Arabidopsis thaliana CSN7 (COP9 signalosome complex subunit 7) [Q94JU3]

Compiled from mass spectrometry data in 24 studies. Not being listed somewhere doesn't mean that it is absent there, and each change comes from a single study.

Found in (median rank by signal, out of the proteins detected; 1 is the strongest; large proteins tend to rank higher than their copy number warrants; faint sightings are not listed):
- embryo  no. 380 of 1900 (1 study)
- cell suspension culture  no. 1600 of 4800 (1 study)
- mature pollen  no. 1500 of 3700 (1 study)
- whole plant  no. 2100 of 4900 (3 studies, 1900 to 2100)
- seedling  no. 2300 of 5400 (7 studies, 1500 to 2900)
- seed  no. 3200 of 7800 (1 study)
- shoot  no. 2900 of 6000 (3 studies, 1600 to 3900)
- root  no. 3500 of 6600 (5 studies, 2300 to 4800)

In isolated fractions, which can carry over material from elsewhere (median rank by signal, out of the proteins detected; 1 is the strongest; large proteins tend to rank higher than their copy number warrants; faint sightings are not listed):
- cell suspension culture, soluble fraction  no. 1000 of 6000 (1 study)

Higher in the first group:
- pNHP1 line vs wild type [leaves of 28-day-old Arabidopsis thaliana plants]: 1.9× (n=3)
- pNHP2 line vs wild type [leaves of 28-day-old Arabidopsis thaliana plants]: 1.9× (n=3)

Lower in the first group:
- imbibed (48 h) vs after-ripened seeds, monosomal fraction [seeds of Arabidopsis thaliana accession Cvi-0]: 2.7× (n=3)
- 72 h white light vs 0 h (etiolated) [whole seedlings of Arabidopsis thaliana Col-0 grown 3 days in the dark]: 1.6× (n=3)

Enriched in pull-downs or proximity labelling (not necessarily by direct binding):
- 3HA-FBW2 pull-down vs Col-0 control [anti-HA immunoprecipitates from Arabidopsis thaliana seedlings]: quantified only in FBW2 bait (n=4)
- 3HA-FBW2 pull-down in ago1-27 mutant vs Col-0 control [anti-HA immunoprecipitates from Arabidopsis thaliana seedlings]: quantified only in FBW2 in ago1-27 (n=4)
- CHR4 pull-down vs YFP alone [GFP-trap pull-downs from nuclei of Arabidopsis thaliana shoot tissue]: 3× (n=3)

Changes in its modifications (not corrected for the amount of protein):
- K16 ubiquitination (K-ε-GG) (Q94JU3): dexamethasone (10 µM, 6 h, VND7 induction) vs mock, in VND7-VP16-GR line [10-day-old Arabidopsis thaliana seedlings]: 2.1× lower (n=4)